Staphylococcus aureus sfnaB, Staphyloferrin A synthase

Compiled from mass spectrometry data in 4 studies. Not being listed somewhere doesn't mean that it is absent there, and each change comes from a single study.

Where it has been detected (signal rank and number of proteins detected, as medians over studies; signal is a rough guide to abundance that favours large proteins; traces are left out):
- cultured cells; no. 900 of 1500 (3 studies, 340 to 1200)

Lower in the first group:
- monensin-resistant mutant 2 vs susceptible parent strain [Staphylococcus aureus USA300 JE2 strains grown in Mueller-Hinton broth]: 1.3x (n=2)
- monensin-resistant mutant 4 vs susceptible parent strain [Staphylococcus aureus USA300 JE2 strains grown in Mueller-Hinton broth]: 1.3x (n=2)